# Plasma metabolites of uninfected female NOD/ShiLtJ mice [1-227 of 683]

NOD/ShiLtJ mice develop spontaneous autoimmune diabetes and are a standard model of type 1 diabetes. Here, uninfected females that received a vehicle injection supplied plasma as controls in a comparison of eight inbred strains infected with the rodent malaria parasite Plasmodium chabaudi. Samples were taken by cardiac puncture and profiled by untargeted gas and liquid chromatography–mass spectrometry.

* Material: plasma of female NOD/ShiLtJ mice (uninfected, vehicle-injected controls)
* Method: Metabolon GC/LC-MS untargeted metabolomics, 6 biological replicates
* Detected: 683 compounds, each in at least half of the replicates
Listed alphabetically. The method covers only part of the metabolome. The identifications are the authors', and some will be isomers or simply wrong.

* 1,2,3-Benzenetriol sulfate
* 1,5-Anhydroglucitol
* 1-Carboxyethylisoleucine
* 1-Carboxyethylleucine
* 1-Carboxyethylphenylalanine
* 1-Carboxyethyltyrosine
* 1-Carboxyethylvaline
* 1-Methyl-4-imidazoleacetic acid
* 1-Methyl-5-imidazoleacetic acid
* 1-Methyladenosine
* 1-Methylhistamine
* 1-Methylhistidine
* 1-Methylinosine
* 1-Methylnicotinamide
* 1-Pyrroline-5-carboxylic acid
* 1-Ribosylimidazoleacetic acid (tentative)
* 12,13-DiHOME
* 12-HEPE
* 12-HETE
* 12-HHTrE
* 13-HODE or 9-HODE
* 14-HDoHE or 17-HDoHE
* 16-Hydroxypalmitic acid
* 18-Methylnonadecanoic acid
* 2'-Deoxycytidine
* 2'-Deoxyuridine
* 2'-O-Methylcytidine
* 2'-O-Methyluridine
* 2,3-Dihydroxy-5-methylthio-4-pentenoic acid (tentative)
* 2,3-Dihydroxyisovaleric acid
* 2,6-Dihydroxybenzoic acid
* 2,8-Quinolinediol sulfate
* 2-(4-Hydroxyphenyl)propionic acid
* 2-Aminoadipic acid
* 2-Aminoheptanoic acid
* 2-Aminooctanoic acid
* 2-Aminophenol sulfate
* 2-Butenoylglycine
* 2-Hydroxy-3-methylvaleric acid
* 2-Hydroxyadipic acid
* 2-Hydroxybutyric acid or 2-Hydroxyisobutyric acid
* 2-Hydroxydecanoic acid
* 2-Hydroxyglutaric acid
* 2-Hydroxyisocaproic acid
* 2-Hydroxyisovaleric acid
* 2-Hydroxylauric acid
* 2-Hydroxyoctanoic acid
* 2-Hydroxypalmitic acid
* 2-Hydroxyphenylacetic acid
* 2-Hydroxystearic acid
* 2-Isopropylmalic acid
* 2-Methylbutyrylglycine
* 2-Oxindole-3-acetic acid
* 2-Oxoadipic acid
* 2-Oxoarginine (tentative)
* 2-Oxoglutaric acid
* 2S,3R-Dihydroxybutyric acid
* 3,4-Dihydroxybutyric acid
* 3-(3-Hydroxyphenyl)propionic acid
* 3-(3-Hydroxyphenyl)propionic acid sulfate
* 3-(4-Hydroxyphenyl)lactic acid
* 3-(4-Hydroxyphenyl)propionic acid
* 3-Hydroxy-2-ethylpropionic acid
* 3-Hydroxy-3-methylglutaric acid
* 3-Hydroxyadipic acid (tentative)
* 3-Hydroxybutyric acid
* 3-Hydroxycinnamic acid sulfate
* 3-Hydroxydecanoic acid
* 3-Hydroxydodecanoic acid
* 3-Hydroxyhexanoic acid
* 3-Hydroxyisobutyric acid
* 3-Hydroxyisovaleric acid
* 3-Hydroxyoctanoic acid
* 3-Hydroxyoleic acid (tentative)
* 3-Hydroxypropylmercapturic acid
* 3-Hydroxypyridine sulfate
* 3-Hydroxysebacic acid
* 3-Hydroxystearic acid
* 3-Hydroxytetradecanoic acid
* 3-Methoxytyrosine
* 3-Methyl-2-oxobutanoic acid
* 3-Methyl-2-oxopentanoic acid
* 3-Methyladipic acid
* 3-Methylcrotonylglycine
* 3-Methylglutaconic acid
* 3-Methylhistidine
* 3-Phenylpropanoic acid
* 3-Phosphoglyceric acid
* 4-Acetamidobutanoic acid
* 4-Guanidinobutanoic acid
* 4-Hydroxybenzaldehyde
* 4-Hydroxybutyric acid
* 4-Hydroxycinnamic acid
* 4-Hydroxycinnamic acid sulfate
* 4-Hydroxyhippuric acid
* 4-Hydroxyphenylacetic acid
* 4-Hydroxyphenylacetic acid sulfate
* 4-Hydroxyphenylpyruvic acid
* 4-Methoxyphenol sulfate
* 4-Methyl-2-oxopentanoic acid
* 4-Methylcatechol sulfate
* 4-Methylhexanoylglycine
* 4-Pyridoxic acid
* 4-Vinylphenol sulfate
* 5'-Methylthioadenosine
* 5,6-Dihydrouracil
* 5,6-Dihydrouridine
* 5-Hydroxyhexanoic acid
* 5-Hydroxyindoleacetic acid
* 5-Hydroxylysine
* 5-Methyl-2'-deoxycytidine
* 5-Methylcytidine
* 5-Methyluridine
* 6-Hydroxyindole sulfate
* 6-Oxopiperidine-2-carboxylic acid
* 7-Ketodeoxycholic acid
* 7-Methylguanine
* 7alpha-Hydroxy-3-oxo-4-cholestenoic acid
* 9,10-DiHOME
* Adenine
* Adenosine
* Adipic acid
* ADMA or SDMA
* ADP-ribose
* Alanine
* Allantoin
* alpha-Ketoglutaramate (tentative)
* alpha-Tocopherol
* AMP
* Anserine
* Arabitol or Xylitol
* Arabonic acid or Xylonic acid
* Arachidonic acid
* Arginine
* Argininic acid (tentative)
* Asparagine
* Aspartic acid
* Azelaic acid
* Benzoic acid
* beta-Muricholic acid
* beta-Sitosterol
* Betaine
* Bilirubin
* Bilirubin (tentative)
* Biliverdin
* Biopterin
* Butyrylglycine
* C-Glycosyltryptophan
* Caffeic acid sulfate
* cAMP
* Campesterol
* CAR 10:0
* CAR 10:1
* CAR 12:0
* CAR 12:1
* CAR 14:0
* CAR 14:1 (tentative)
* CAR 15:0 (tentative)
* CAR 16:0
* CAR 16:0;OH
* CAR 16:1 (tentative)
* CAR 17:0 (tentative)
* CAR 18:0
* CAR 18:0;DC (tentative)
* CAR 18:1
* CAR 18:1;DC (tentative)
* CAR 18:1;OH
* CAR 18:2 (tentative)
* CAR 18:3 (tentative)
* CAR 20:0 (tentative)
* CAR 20:1 (tentative)
* CAR 20:2 (tentative)
* CAR 20:3 (tentative)
* CAR 20:4
* CAR 22:0 (tentative)
* CAR 22:1 (tentative)
* CAR 22:6 (tentative)
* CAR 24:0 (tentative)
* CAR 24:1 (tentative)
* CAR 2:0
* CAR 3:0
* CAR 3:0;DC
* CAR 4:0
* CAR 4:0;OH
* CAR 5:0
* CAR 5:0;DC
* CAR 6:0
* CAR 6:0;DC
* CAR 6:0;OH
* CAR 8:0
* CAR 8:0;DC
* Carboxyethyl-GABA
* Carnitine
* Carnosine
* Carotene diol
* Catechol sulfate
* Cer 17:1;O2/16:0 (tentative)
* Cer 18:0;O2/16:0
* Cer 18:1;O2/16:0
* Cer 18:1;O2/17:0 (tentative)
* Cer 18:1;O2/18:0 (tentative)
* Cer 18:1;O2/24:2 (tentative)
* Cer 18:2;O2/22:0 (tentative)
* Cer 38:1;O2 (tentative)
* Cer 40:2;O2 (tentative)
* Cholest-4-en-3-one
* Cholesterol
* Cholic acid
* Choline
* Cinnamoylglycine
* Citric acid
* Citrulline
* CMPF (tentative)
* Corticosterone
* Creatine
* Creatinine
* Cystathionine
* Cysteine
* Cysteine-glutathione disulfide
* Cystine
* Cytidine
* Cytosine
* Daidzein
* Daidzein 7-O-glucuronide
* Daidzein sulfate
* Deoxycarnitine
* Deoxycholic acid

The detected compounds cover amino acids and their gamma-glutamyl and N-acetyl derivatives, acylcarnitines, lysophospholipids and sphingomyelins. Diet-derived isoflavones and their microbial product equol are also present.